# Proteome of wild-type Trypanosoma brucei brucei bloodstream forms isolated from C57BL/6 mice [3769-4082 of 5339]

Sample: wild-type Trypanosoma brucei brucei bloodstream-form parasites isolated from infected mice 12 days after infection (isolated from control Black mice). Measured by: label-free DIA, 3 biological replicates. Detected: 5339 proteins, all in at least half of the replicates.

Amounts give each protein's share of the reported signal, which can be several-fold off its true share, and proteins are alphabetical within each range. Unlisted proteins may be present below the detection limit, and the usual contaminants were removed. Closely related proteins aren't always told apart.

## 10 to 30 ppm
gene	accession	protein
Igkv12-38	A0A075B5M8	Immunoglobulin kappa chain variable 12-38
Serpina3n	Q91WP6	Serine protease inhibitor A3N
Tb11.v5.0193	Tb11.v5.0193.1-p1	hypothetical protein, conserved
Tb11.v5.0276	Tb11.v5.0276.1-p1	Ribosomal protein S5, C-terminal domain containing protein, putative
Tb11.v5.0305	Tb11.v5.0305.1-p1	TFIID-like protein, putative
Tb11.v5.0406	Tb11.v5.0406.1-p1	glycerol uptake protein, putative
Tb927.10.10400	Tb927.10.10400:mRNA-p1	Mitochondrial ribosomal protein S11
Tb927.10.3430	Tb927.10.3430:mRNA-p1	hypothetical protein, conserved
Tb927.10.570	Tb927.10.570:mRNA-p1	Sec8 exocyst complex component specific domain containing protein, putative
Tb927.11.11340	Tb927.11.11340:mRNA-p1	gamma-tubulin complex component 3
Tb927.11.11600	Tb927.11.11600:mRNA-p1	hypothetical protein, conserved
Tb927.11.12630	Tb927.11.12630:mRNA-p1	hypothetical protein, conserved
Tb927.11.14070	Tb927.11.14070:mRNA-p1	Repressor of differentiation kinase 1
Tb927.11.14760	Tb927.11.14760:mRNA-p1	Clustered mitochondria/Translation initiation factor eIF3 subunit 135, putative
Tb927.11.2210	Tb927.11.2210:mRNA-p1	diacylglycerol acyltransferase, putative
Tb927.11.6520	Tb927.11.6520:mRNA-p1	hypothetical protein, conserved
Tb927.11.8350	Tb927.11.8350:mRNA-p1	katanin p60 ATPase containing subunit A, putative
Tb927.2.1740	Tb927.2.1740:mRNA-p1	hypothetical protein, conserved
Tb927.3.2330	Tb927.3.2330:mRNA-p1	kinetoplastid kinetochore protein 17
Tb927.4.1350	Tb927.4.1350:mRNA-p1	glyoxalase II
Tb927.4.4690	Tb927.4.4690:mRNA-p1	microtubule inner protein MC2
Tb927.4.5130	Tb927.4.5130:mRNA-p1	KH domain/Domain of unknown function (DUF1771)/Smr domain containing protein, putative
Tb927.5.2500	Tb927.5.2500:mRNA-p1	hypothetical protein, conserved
Tb927.5.3570	Tb927.5.3570:mRNA-p1	hypothetical protein, conserved
Tb927.5.4100	Tb927.5.4100:mRNA-p1	WD domain, G-beta repeat, putative
Tb927.5.530	Tb927.5.530:mRNA-p1	hypothetical protein, conserved
Tb927.6.1760	Tb927.6.1760:mRNA-p1	KU80 protein
Tb927.6.1780	Tb927.6.1780:mRNA-p1	mitogen activated protein kinase 4, putative
Tb927.6.2220	Tb927.6.2220:mRNA-p1	hypothetical protein, conserved
Tb927.6.3510	Tb927.6.3510:mRNA-p1	tRNA modification enzyme, putative
Tb927.6.3520	Tb927.6.3520:mRNA-p1	Uncharacterised ACR, YagE family COG1723, putative
Tb927.7.2410	Tb927.7.2410:mRNA-p1	mitofusin-like protein MFNL
Tb927.7.3130	Tb927.7.3130:mRNA-p1	Basalin
Tb927.7.4140	Tb927.7.4140:mRNA-p1	mitochondrial ribosomal protein L21
Tb927.7.5670	Tb927.7.5670:mRNA-p1	hypothetical protein, conserved
Tb927.7.7330	Tb927.7.7330:mRNA-p1	NADH dehydrogenase (ubiquinone) 1 alpha subcomplex subunit, putative
Tb927.8.2570	Tb927.8.2570:mRNA-p1	hypothetical protein, conserved
Tb927.8.3340	Tb927.8.3340:mRNA-p1	hypothetical protein, conserved
Tb927.8.3720	Tb927.8.3720:mRNA-p1	SUMO-interacting motif-containing protein
Tb927.8.7760	Tb927.8.7760:mRNA-p1	hypothetical protein, conserved
Tb927.8.830	Tb927.8.830:mRNA-p1	Protein of unknown function (DUF3608), putative
Tb927.9.10880	Tb927.9.10880:mRNA-p1	hypothetical protein, conserved
Tb927.9.11740	Tb927.9.11740:mRNA-p1	cyclophilin type peptidyl-prolyl cis-trans isomerase, putative
Tb927.9.12770	Tb927.9.12770:mRNA-p1	Kinetoplast polyadenylation factor 3

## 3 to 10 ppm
gene	protein_id	name	organism
Aldoa	P05064	Fructose-bisphosphate aldolase A	Mus musculus
Anxa1	P10107	Annexin A1	Mus musculus
C5	P06684	Complement C5	Mus musculus
Cfhr1	Q61406	Complement factor H-related 1	Mus musculus
Clu	Q06890	Clusterin	Mus musculus
Cpq	Q9WVJ3	Carboxypeptidase Q	Mus musculus
Ctsd	P18242	Cathepsin D	Mus musculus
Gm11639	A0A1D5RLM8	Predicted gene 11639	Mus musculus
H2F1	Q585P3	REH2-associated factor 1	Trypanosoma brucei
Ighv1-47	A0A075B5V8	Immunoglobulin heavy variable 1-47	Mus musculus
Lcn2	P11672	Neutrophil gelatinase-associated lipocalin	Mus musculus
Lrg1	Q91XL1	Leucine-rich HEV glycoprotein	Mus musculus
Pfn1	P62962	Profilin-1	Mus musculus
Psmb2	Q9R1P3	Proteasome subunit beta type-2	Mus musculus
Serpina1a/Serpina1c	P07758	Alpha-1-antitrypsin 1-1	Mus musculus
Serpinf2	Q61247	Alpha-2-antiplasmin	Mus musculus
Tb11.v5.0147	Tb11.v5.0147.1-p1	Calponin homology (CH) domain containing protein, putative	
Tb11.v5.0155	Tb11.v5.0155.1-p1	hypothetical protein, conserved	
Tb11.v5.0161	Tb11.v5.0161.1-p1	conserved hypothetical protein, putative	
Tb11.v5.0163	Tb11.v5.0163.1-p1	HD domain containing protein, putative	
Tb11.v5.0215	Tb927.5.300b	iron/ascorbate oxidoreductase family protein, putative	Trypanosoma brucei
Tb11.v5.0245	Tb11.v5.0245.1-p1	protein kinase, putative	
Tb11.v5.0342	Tb11.v5.0342.1-p1	chaperone protein DnaJ, putative	
Tb11.v5.0436	Tb927.1.1030	Leucine Rich Repeat, putative	Trypanosoma brucei
Tb11.v5.0569	Tb11.v5.0569.1-p1	amino acid transporter, putative	
Tb11.v5.0674	Tb11.v5.0674.1-p1	protein phosphatase 2A regulatory subunit, putative	
Tb11.v5.0809	Tb11.v5.0809.1-p1	TPR repeat, putative	
Tb11.v5.0828	Tb11.v5.0828.1-p1	hypothetical protein, conserved	
Tb927.1.1750	Tb927.1.1750	conserved protein, unknown function	Trypanosoma brucei
Tb927.1.1790	Tb927.1.1790	PIN domain-containing protein	Trypanosoma brucei
Tb927.1.3230	Tb927.1.3230	cell division cycle protein, putative	Trypanosoma brucei
Tb927.1.3410	Tb927.1.3410.1:mRNA-p1	hypothetical protein, conserved	
TB927.1.640	Tb927.1.640	BRCA2 OB1 domain-containing protein	Trypanosoma brucei
Tb927.1.740	Tb927.1.740	phosphatidylinositol-4-phosphate 5-kinase related	Trypanosoma brucei
Tb927.10.10080	Tb927.10.10080:mRNA-p1	hypothetical protein, conserved	
Tb927.10.10180	Tb927.10.10180:mRNA-p1	Miro-like protein, putative	
Tb927.10.10290	Tb927.10.10290:mRNA-p1	hypothetical protein, conserved	
Tb927.10.10870	Tb927.10.10870:mRNA-p1	MAP kinase-like kinase	
Tb927.10.11130	Tb927.10.11130:mRNA-p1	SET domain protein 4	
Tb927.10.11550	Tb927.10.11550:mRNA-p1	hypothetical protein, conserved	
Tb927.10.12490	Tb927.10.12490:mRNA-p1	kinesin, putative	
Tb927.10.12950	Tb927.10.12950:mRNA-p1	Basal body protein	
Tb927.10.13240	Tb927.10.13240:mRNA-p1	hypothetical protein, conserved	
Tb927.10.13870	Tb927.10.13870:mRNA-p1	tubulin tyrosine ligase protein, putative	
Tb927.10.14190	Tb927.10.14190:mRNA-p1	hypothetical protein, conserved	
Tb927.10.14460	Tb927.10.14460:mRNA-p1	leucine-rich repeat protein (LRRP), putative	
Tb927.10.14730	Tb927.10.14730:mRNA-p1	chaperone protein DnaJ, putative	
Tb927.10.15810	Tb927.10.15810:mRNA-p1	Fcf1, putative	
Tb927.10.15960	Tb927.10.15960:mRNA-p1	tetratricopeptide repeat, putative	
Tb927.10.1600	Tb927.10.1600:mRNA-p1	Aminoacyltransferase ATEL1, putative	
Tb927.10.1840	Tb927.10.1840:mRNA-p1	hypothetical protein, conserved	
Tb927.10.2480	Tb927.10.2480:mRNA-p1	hypothetical protein, conserved	
Tb927.10.2790	Tb927.10.2790:mRNA-p1	Conserved oligomeric complex COG6, putative	
Tb927.10.2930	Tb927.10.2930:mRNA-p1	hypothetical protein, conserved	
Tb927.10.3020	Tb927.10.3020:mRNA-p1	hypothetical protein, conserved	
Tb927.10.3100	Tb927.10.3100:mRNA-p1	glycerol-3-phosphate acyltransferase, putative	
Tb927.10.3880	Tb927.10.3880:mRNA-p1	hypothetical protein, conserved	
Tb927.10.3970	Tb927.10.3970:mRNA-p1	hypothetical protein, conserved	
Tb927.10.4100	Tb927.10.4100:mRNA-p1	hypothetical protein, conserved	
Tb927.10.4700	Tb927.10.4700:mRNA-p1	dolicholphosphate-mannose synthase, putative	
Tb927.10.4920	Tb927.10.4920:mRNA-p1	hypothetical protein, conserved	
Tb927.10.4950	Tb927.10.4950:mRNA-p1	U2 small nuclear ribonucleoprotein 16.5K	
Tb927.10.5850	Tb927.10.5850:mRNA-p1	N-terminal region of Chorein, a TM vesicle-mediated sorter, putative	
Tb927.10.6150	Tb927.10.6150:mRNA-p1	neurobeachin/beige protein, putative	
Tb927.10.6170	Tb927.10.6170:mRNA-p1	hypothetical protein, conserved	
Tb927.10.6240	Tb927.10.6240:mRNA-p1	ras-like small GTPase, putative	
Tb927.10.7050	Tb927.10.7050:mRNA-p1	Chromatin assembly factor 1 subunit B	
Tb927.10.750	Tb927.10.750:mRNA-p1	hypothetical protein, conserved	
Tb927.10.7610	Tb927.10.7610:mRNA-p1	NADH-ubiquinone oxidoreductase complex I subunit, putative	
Tb927.10.7670	Tb927.10.7670:mRNA-p1	Protein of unknown function (DUF2962), putative	
Tb927.10.800	Tb927.10.800:mRNA-p1	hypothetical protein, conserved	
Tb927.10.8090	Tb927.10.8090:mRNA-p1	hypothetical protein, conserved	
Tb927.10.9090	Tb927.10.9090:mRNA-p1	Cullin binding, putative	
Tb927.10.9445	Tb927.10.9445:mRNA-p1	hypothetical protein	
Tb927.11.10320	Tb927.11.10320:mRNA-p1	TatD related DNase, putative	
Tb927.11.10840	Tb927.11.10840:mRNA-p1	hypothetical protein, conserved	
Tb927.11.11470	Tb927.11.11470:mRNA-p1	kinetoplast ribosomal PPR-repeat containing protein 14	
Tb927.11.11530	Tb927.11.11530:mRNA-p1	histone acetyltransferase, putative	
Tb927.11.11610	Tb927.11.11610:mRNA-p1	Cactus-binding C-terminus of cactin protein, putative	
Tb927.11.11640	Tb927.11.11640:mRNA-p1	DNA replication licensing factor MCM6	
Tb927.11.11730	Tb927.11.11730:mRNA-p1	MRP protein, putative	
Tb927.11.11790	Tb927.11.11790:mRNA-p1	R3H domain containing protein, putative	
Tb927.11.12260	Tb927.11.12260:mRNA-p1	hypothetical protein, conserved	
Tb927.11.12830	Tb927.11.12830:mRNA-p1	acyl-CoA binding protein, putative	
Tb927.11.12910	Tb927.11.12910:mRNA-p1	prefoldin subunit, putative	
Tb927.11.13220	Tb927.11.13220:mRNA-p1	phospholipid:diacylglycerol acyltransferase-like protein	
Tb927.11.13590	Tb927.11.13590:mRNA-p1	hypothetical protein, conserved	
Tb927.11.13760	Tb927.11.13760:mRNA-p1	hypothetical protein, conserved	
Tb927.11.13930	Tb927.11.13930:mRNA-p1	U3 small nucleolar ribonucleoprotein protein IMP3, putative	
Tb927.11.14110	Tb927.11.14110:mRNA-p1	TFIIH basal transcription factor subunit	
Tb927.11.14580	Tb927.11.14580:mRNA-p1	Bifunctional Monophosphate RNA Kinase/RNA guanylyltransferase	
Tb927.11.14770	Tb927.11.14770:mRNA-p1	hypothetical protein, conserved	
Tb927.11.14920	Tb927.11.14920:mRNA-p1	hypothetical protein, conserved	
Tb927.11.14950	Tb927.11.14950:mRNA-p1	zinc finger protein 2	
Tb927.11.15350	Tb927.11.15350:mRNA-p1	RNA-binding protein, putative	
Tb927.11.15610	Tb927.11.15610:mRNA-p1	tetratricopeptide repeat, putative	
Tb927.11.16000	Tb927.11.16000:mRNA-p1	exonuclease, putative	
Tb927.11.16140	Tb927.11.16140:mRNA-p1	DNA replication licensing factor MCM7	
Tb927.11.16340	Tb927.11.16340:mRNA-p1	Importin-beta N-terminal domain/HEAT-like repeat, putative	
Tb927.11.16450	Tb927.11.16450:mRNA-p1	hypothetical protein, conserved	
Tb927.11.200	Tb927.11.200:mRNA-p1	DNA-directed RNA polymerase I subunit, putative	
Tb927.11.2080	Tb927.11.2080:mRNA-p1	hypothetical protein, conserved	
Tb927.11.2100	Tb927.11.2100:mRNA-p1	Divergent AAA domain containing protein, putative	
Tb927.11.2600	Tb927.11.2600:mRNA-p1	hypothetical protein, conserved	
Tb927.11.2890	Tb927.11.2890:mRNA-p1	hypothetical protein, conserved	
Tb927.11.2920	Tb927.11.2920:mRNA-p1	glycerolphosphate mutase, putative	
Tb927.11.3100	Tb927.11.3100:mRNA-p1	Present in the outer mitochondrial membrane proteome 13	
Tb927.11.3340	Tb927.11.3340:mRNA-p1	RNA-binding protein 34, putative	
Tb927.11.4630	Tb927.11.4630:mRNA-p1	hypothetical protein, conserved	
Tb927.11.5060	Tb927.11.5060:mRNA-p1	Mitoribosomal SSU assembly factor 1	
Tb927.11.5080	Tb927.11.5080:mRNA-p1	hypothetical protein, conserved	
Tb927.11.5430	Tb927.11.5430:mRNA-p1	DNA repair and recombination protein RAD54, putative	
Tb927.11.5990	Tb927.11.5990:mRNA-p1	Mitoribosomal LSU assembly factor 4	
Tb927.11.6340	Tb927.11.6340:mRNA-p1	PUB domain containing protein, putative	
Tb927.11.6620	Tb927.11.6620:mRNA-p1	Nucleolar protein 47	
Tb927.11.6660	Tb927.11.6660:mRNA-p1	kDNA-linked TEX-like protein	
Tb927.11.7220	Tb927.11.7220:mRNA-p1	neurobeachin/beige protein, putative	
Tb927.11.7330	Tb927.11.7330:mRNA-p1	hypothetical protein, conserved	
Tb927.11.7410	Tb927.11.7410:mRNA-p1	MSP-A, putative	
Tb927.11.7800	Tb927.11.7800:mRNA-p1	hypothetical protein, conserved	
Tb927.11.8220	Tb927.11.8220:mRNA-p1	aurora B kinase	
Tb927.11.9320	Tb927.11.9320:mRNA-p1	hypothetical protein, conserved	
Tb927.11.950	Tb927.11.950:mRNA-p1	RNA-binding protein, putative	
Tb927.11.9520	Tb927.11.9520:mRNA-p1	DNA topoisomerase III, putative	
Tb927.11.9540	Tb927.11.9540:mRNA-p1	hypothetical protein, conserved	
Tb927.11.9630	Tb927.11.9630:mRNA-p1	Snf7, putative	
Tb927.11.9870	Tb927.11.9870:mRNA-p1	Telomere-associated protein 1	
Tb927.2.1380	Tb927.2.1380:mRNA-p1	leucine-rich repeat protein (LRRP), putative	
Tb927.2.1895	Tb927.2.1895:mRNA-p1	unspecified product	
Tb927.2.2270	Tb927.2.2270:mRNA-p1	hypothetical protein, conserved	
Tb927.2.2940	Tb927.2.2940:mRNA-p1	MICOS complex subunit 32	
Tb927.2.4720	Tb927.2.4720:mRNA-p1	dolichyl-P-Man:GDP-Man7GlcNAc2-PP-dolichyl alpha-1,6-mannosyltransferase, putative	
Tb927.2.4740	Tb927.2.4740:mRNA-p1	mitochondrial ribosomal protein l11	
Tb927.2.4990	Tb927.2.4990:mRNA-p1	hypothetical protein, conserved	
Tb927.2.5230	Tb927.2.5230:mRNA-p1	CAMK family pseudokinase, putative	
Tb927.2.5250	Tb927.2.5250:mRNA-p1	tubulin-tyrosine ligase, putative	
Tb927.3.1400	Q57XX3	Alpha-tubulin N-acetyltransferase	Trypanosoma brucei
Tb927.3.1550	Tb927.3.1550:mRNA-p1	Rab3 GTPase-activating protein catalytic subunit, putative	
Tb927.3.1710	Tb927.3.1710:mRNA-p1	mitochondrial ribosomal protein l24	
Tb927.3.1820	Tb927.3.1820:mRNA-p1	mitochondrial RNA binding complex 1 subunit	
Tb927.3.1930	Tb927.3.1930:mRNA-p1	pre-mrna-processing factor 17	
Tb927.3.2000	Tb927.3.2000:mRNA-p1	RNA-binding protein, putative	
Tb927.3.2130	Tb927.3.2130:mRNA-p1	RNA pseudouridylate synthase, putative	
Tb927.3.2700	Tb927.3.2700:mRNA-p1	hypothetical protein, conserved	
Tb927.3.3140	Tb927.3.3140:mRNA-p1	hypothetical protein, conserved	
Tb927.3.3390	Tb927.3.3390:mRNA-p1	kinesin, putative	
Tb927.3.3440	Tb927.3.3440:mRNA-p1	phytanoyl-CoA dioxygenase (PhyH), putative	
Tb927.3.3510	Tb927.3.3510:mRNA-p1	hypothetical protein, conserved	
Tb927.3.3660	Tb927.3.3660:mRNA-p1	NADH-ubiquinone oxidoreductase complex I subunit, putative	
Tb927.3.3800	Tb927.3.3800.2:mRNA-p1	hypothetical protein, conserved	
Tb927.3.3840	Tb927.3.3840:mRNA-p1	Family of unknown function (DUF572), putative	
Tb927.3.4610	Tb927.3.4610:mRNA-p1	Right handed beta helix region, putative	
Tb927.3.960	Tb927.3.960:mRNA-p1	protein transport protein Sec61 gamma subunit, putative	
Tb927.4.1070	Tb927.4.1070:mRNA-p1	Mitochondrial ribosomal protein L13	
Tb927.4.1750	Tb927.4.1750:mRNA-p1	hypothetical protein, conserved	
Tb927.4.2130	Tb927.4.2130:mRNA-p1	hypothetical protein, conserved	
Tb927.4.2200	Tb927.4.2200:mRNA-p1	Sec7 domain containing protein, putative	
Tb927.4.2470	Tb927.4.2470:mRNA-p1	hypothetical protein, conserved	
Tb927.4.2630	Tb927.4.2630:mRNA-p1	ATP-dependent DEAD/H RNA helicase, putative	
Tb927.4.2680	Tb927.4.2680:mRNA-p1	Zeta toxin, putative	
Tb927.4.2710	Tb927.4.2710:mRNA-p1	ubiquitin-conjugating enzyme E2, putative	
Tb927.4.2890	Tb927.4.2890:mRNA-p1	hypothetical protein, conserved	
Tb927.4.3070	Tb927.4.3070:mRNA-p1	hypothetical protein, conserved	
Tb927.4.3180	Tb927.4.3180:mRNA-p1	hypothetical protein, conserved	
Tb927.4.320	Tb927.4.320:mRNA-p1	Eukaryotic protein of unknown function (DUF914), putative	
Tb927.4.4120	Tb927.4.4120:mRNA-p1	Cleavage stimulating factor 64, putative	
Tb927.5.1760	Tb927.5.1760:mRNA-p1	Isoprenylcysteine alpha-carbonyl methylesterase, putative	
Tb927.5.1790	Tb927.5.1790:mRNA-p1	Mitochondrial SSU ribosomal protein, putative	
Tb927.5.1870	Tb927.5.1870:mRNA-p1	Fidgetin, Fidgetin, putative	
Tb927.5.2100	Tb927.5.2100:mRNA-p1	RNA-binding protein, putative	
Tb927.5.2660	Tb927.5.2660:mRNA-p1	NUC130/3NT domain/SDA1, putative	
Tb927.5.2680	Tb927.5.2680:mRNA-p1	EF-hand domain-containing protein	
Tb927.5.2980	Tb927.5.2980:mRNA-p1	Exocyst complex component Sec3, putative	
Tb927.5.3090	Tb927.5.3090:mRNA-p1	mitochondrial ATP synthase subunit ATPTB12	
Tb927.5.3100	Tb927.5.3100:mRNA-p1	hypothetical protein	
Tb927.5.3270	Tb927.5.3270:mRNA-p1	Autophagy protein Apg6, putative	
Tb927.5.3500	Tb927.5.3500:mRNA-p1	SET domain protein 16	
Tb927.5.3670	Tb927.5.3670:mRNA-p1	DNA repair protein, putative	
Tb927.5.3850	Tb927.5.3850:mRNA-p1	XRN 5'-3' exonuclease N-terminus, putative	
Tb927.5.4120	Tb927.5.4120:mRNA-p1	LSU ribosomal protein, mitochondrial, putative	
Tb927.5.4280	Tb927.5.4280:mRNA-p1	Zinc finger, C3HC4 type (RING finger), putative	
Tb927.5.490	Tb927.5.490:mRNA-p1	methyltransferase, putative	
Tb927.6.2040	Tb927.6.2040:mRNA-p1	nitrate reductase, putative	
Tb927.6.2430	Tb927.6.2430:mRNA-p1	autophagy-related protein 5, putative	
Tb927.6.3240	Tb927.6.3240:mRNA-p1	Flagellar pocket collar protein BILBO2	
Tb927.6.3340	Tb927.6.3340:mRNA-p1	Domain of unknown function (DUF814), putative	
Tb927.6.3350	Tb927.6.3350:mRNA-p1	ATPase, putative	
Tb927.6.3810	Tb927.6.3810.1:mRNA-p1	hypothetical protein, conserved	
Tb927.6.3860	Tb927.6.3860:mRNA-p1	leucyl/phenylalanyl-tRNA protein transferase, putative	
Tb927.6.4350	Tb927.6.4350:mRNA-p1	ribosomal RNA assembly protein, putative	
Tb927.6.4510	Tb927.6.4510:mRNA-p1	hypothetical protein, conserved	
Tb927.6.4560	Tb927.6.4560:mRNA-p1	Mitochondrial SSU ribosomal protein, putative	
Tb927.6.650	Tb927.6.650:mRNA-p1	hypothetical protein, conserved	
Tb927.6.730	Tb927.6.730:mRNA-p1	hypothetical protein, conserved	
Tb927.7.1510	Tb927.7.1510:mRNA-p1	pseudouridylate synthase I, putative	
Tb927.7.1650	Tb927.7.1650:mRNA-p1	hypothetical protein, conserved	
Tb927.7.2250	Tb927.7.2250:mRNA-p1	carnitine O-palmitoyltransferase II, putative	
Tb927.7.3430	Tb927.7.3430:mRNA-p1	LSU ribosomal protein, mitochondrial, putative, cyclophilin-type peptidyl-prolyl cis-trans isomerase, putative	
Tb927.7.3640	Tb927.7.3640:mRNA-p1	hypothetical protein, conserved	
Tb927.7.3710	Tb927.7.3710:mRNA-p1	hypothetical protein, conserved	
Tb927.7.4040	Tb927.7.4040:mRNA-p1	hypothetical protein, conserved	
Tb927.7.4320	Tb927.7.4320:mRNA-p1	mRNA capping enzyme, beta chain, putative	
Tb927.7.4340	Tb927.7.4340:mRNA-p1	Protein of unknown function (DUF1253), putative	
Tb927.7.4350	Tb927.7.4350:mRNA-p1	hypothetical protein, conserved	
Tb927.7.5310	Tb927.7.5310:mRNA-p1	YEATS family, putative	
Tb927.7.5610	Tb927.7.5610:mRNA-p1	hypothetical protein, conserved	
Tb927.7.5730	Tb927.7.5730:mRNA-p1	hypothetical protein, conserved	
Tb927.7.6930	Tb927.7.6930:mRNA-p1	ATPase, putative	
Tb927.7.7010	Tb927.7.7010:mRNA-p1	LSU ribosomal protein, mitochondrial, putative	
Tb927.7.7130	Tb927.7.7130:mRNA-p1	S-adenosyl-L-methionine-dependent tRNA 4-demethylwyosine synthase, putative	
Tb927.7.7290	Tb927.7.7290	COG4 transport protein, putative	Trypanosoma brucei
Tb927.7.970	Tb927.7.970:mRNA-p1	60S ribosomal export protein NMD3	
Tb927.8.1150	Tb927.8.1150:mRNA-p1	kinetoplastid kinetochore protein 9	
Tb927.8.1270	Tb927.8.1270:mRNA-p1	Nucleolar protein 54	
Tb927.8.1280	Tb927.8.1280:mRNA-p1	hypothetical protein, conserved	
Tb927.8.1450	Tb927.8.1450:mRNA-p1	hypothetical protein, conserved	
Tb927.8.1910	Tb927.8.1910:mRNA-p1	acetylornithine deacetylase, putative, metallo-peptidase, Clan MH, Family M18	
Tb927.8.2140	Tb927.8.2140:mRNA-p1	hypothetical protein, conserved	
Tb927.8.2350	Tb927.8.2350:mRNA-p1	hypothetical protein, conserved	
Tb927.8.2560	Tb927.8.2560:mRNA-p1	spliceosomal U5 snRNP-specific protein, putative	
Tb927.8.2610	Tb927.8.2610:mRNA-p1	5-methyltetrahydropteroyltriglutamate-homocysteine S-methyltransferase, putative	
Tb927.8.3260	Tb927.8.3260:mRNA-p1	YceI-like domain containing protein, putative	
Tb927.8.3540	Tb927.8.3540	Trans-sialidase	Trypanosoma brucei
Tb927.8.4000	Tb927.8.4000.2:mRNA-p1	ABC1 family, putative	
Tb927.8.4130	Tb927.8.4130:mRNA-p1	class I transcription factor A, subunit 5b	
Tb927.8.4560	Tb927.8.4560:mRNA-p1	hypothetical protein, conserved	
Tb927.8.4940	Tb927.8.4940:mRNA-p1	hypothetical protein, conserved	
Tb927.8.5300	Tb927.8.5300:mRNA-p1	hypothetical protein, conserved	
Tb927.8.5980	Tb927.8.5980:mRNA-p1	TFIIH basal transcription factor complex helicase subunit, putative, DNA excision repair protein, Transcription factor II H complex, XPD subunit, putative	
Tb927.8.600	Tb927.8.600:mRNA-p1	Bucentaur or craniofacial development, putative	
Tb927.8.6140	Tb927.8.6140:mRNA-p1	Galactose oxidase, central domain/Kelch motif containing protein, putative	
Tb927.8.640	Tb927.8.640:mRNA-p1	Dpy-30 motif containing protein, putative	
Tb927.8.6670	Tb927.8.6670:mRNA-p1	hypothetical protein, conserved	
Tb927.8.6680	Tb927.8.6680:mRNA-p1	clathrin assembly sigma-adaptin protein 3, putative	
Tb927.8.680	Q57YG2	Uncharacterized protein Tb927.8.680, mitochondrial	Trypanosoma brucei
Tb927.8.6800	Tb927.8.6800:mRNA-p1	hypothetical protein, conserved	
Tb927.8.7570	Tb927.8.7570:mRNA-p1	tRNA-dihydrouridine synthase 1, putative	
Tb927.8.7580	Tb927.8.7580:mRNA-p1	RING-variant domain containing protein, putative	
Tb927.8.7960	Tb927.8.7960:mRNA-p1	hypothetical protein	
Tb927.9.10070	Tb927.9.10070:mRNA-p1	hypothetical protein, conserved	
Tb927.9.10080	Tb927.9.10080:mRNA-p1	phosphatidylserine decarboxylase, putative	
Tb927.9.10470	Tb927.9.10470:mRNA-p1	hypothetical protein, conserved	
Tb927.9.10850	Tb927.9.10850:mRNA-p1	Splicing factor 3B subunit 10 (SF3b10), putative	
Tb927.9.11120	Tb927.9.11120:mRNA-p1	Chromosome passenger complex (CPC) protein INCENP N terminal, putative	
Tb927.9.11300	Tb927.9.11300:mRNA-p1	Mitochondrial ribosomal protein S17	
Tb927.9.12090	Tb927.9.12090:mRNA-p1	Putative death-receptor fusion protein (DUF2428), putative	
Tb927.9.12710	Tb927.9.12710:mRNA-p1	hypothetical protein, conserved	
Tb927.9.12750	Tb927.9.12750:mRNA-p1	tetratricopeptide repeat, putative	
Tb927.9.12780	Tb927.9.12780:mRNA-p1	Leucine carboxyl methyltransferase/Cupin-like domain containing protein, putative	
Tb927.9.13780	Tb927.9.13780:mRNA-p1	Mitochondrial SSU ribosomal protein, putative	
Tb927.9.15470	Tb927.9.15470:mRNA-p1	kinetoplastid-specific kinesin, group 2	
Tb927.9.2980	Tb927.9.2980:mRNA-p1	hypothetical protein, conserved	
Tb927.9.3800	Tb927.9.3800:mRNA-p1	kinetoplastid kinetochore protein 18	
Tb927.9.4050	Tb927.9.4050:mRNA-p1	Ring finger domain/Zn-finger in ubiquitin-hydrolases and other protein, putative	
Tb927.9.5170	Tb927.9.5170:mRNA-p1	phosphomevalonate kinase protein, putative	
Tb927.9.5220	Tb927.9.5220:mRNA-p1	conserved protein	
Tb927.9.5300	Tb927.9.5300:mRNA-p1	kinetoplast ribosomal PPR-repeat containing protein 16	
Tb927.9.5700	Tb927.9.5700:mRNA-p1	hypothetical protein, conserved	
Tb927.9.6510	Tb927.9.6510:mRNA-p1	Mitochondrial SSU ribosomal protein, putative	
Tb927.9.6720	Tb927.9.6720:mRNA-p1	Putative methyltransferase, putative	
Tb927.9.7820	Tb927.9.7820:mRNA-p1	KKT-interacting protein 11	
Tb927.9.8240	Tb927.9.8240:mRNA-p1	hypothetical protein, conserved	
Tb927.9.8250	Tb927.9.8250:mRNA-p1	atypical dual specificity phosphatase, putative	
Tb927.9.8260	Tb927.9.8260:mRNA-p1	rhomboid-like protein	
Tb927.9.8550	Tb927.9.8550:mRNA-p1	rRNA biogenesis protein RRP36, putative	
Tb927.9.8610	Tb927.9.8610:mRNA-p1	Transcriptional repressor TCF25, putative	
Tb927.9.8680	Tb927.9.8680:mRNA-p1	cytochrome c oxidase assembly factor, putative	
Tb927.9.9140	Tb927.9.9140:mRNA-p1	hypothetical protein, conserved	
Tb927.9.9270	Tb927.9.9270:mRNA-p1	hypothetical protein, conserved	
Ywhaz	P63101	14-3-3 protein zeta/delta	Mus musculus